Bos taurus EIF4E – Eukaryotic translation initiation factor 4E [Q9N0T5]

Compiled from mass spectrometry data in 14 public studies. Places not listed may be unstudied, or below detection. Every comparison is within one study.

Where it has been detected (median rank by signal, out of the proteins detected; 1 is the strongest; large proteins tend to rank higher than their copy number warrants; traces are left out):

• myoblasts — rank 300 of 4800 (1 study)
• submandibular gland — rank 520 of 3100 (1 study)
• MDBK cells (Bos taurus with Caprine alphaherpesvirus 1) — rank 840 of 3100 (1 study)
• MDBK cells — rank 860 of 3100 (1 study)
• blastocyst — rank 850 of 2200 (2 studies, 780 to 910)
• 4-6 cell embryo — rank 780 of 1600 (1 study)
• testis — rank 1400 of 4400 (1 study)
• granulosa cells — rank 1400 of 4100 (1 study)
• cumulus cells — rank 1000 of 2100 (1 study)
• vitreous humor — rank 770 of 1200 (1 study)
• rumen epithelium — rank 1300 of 3000 (1 study)
• arcuate nucleus — rank 1700 of 4300 (1 study)
• kidney — rank 2000 of 5200 (1 study)
• sperm — rank 1500 of 2500 (1 study)
• anterior pituitary — rank 2000 of 3800 (1 study)

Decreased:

• conventional differentiation medium vs undifferentiated myoblasts in myoblast medium [primary bovine myoblast lines derived from skeletal muscle and expanded in culture]: 1.4-fold (n=2)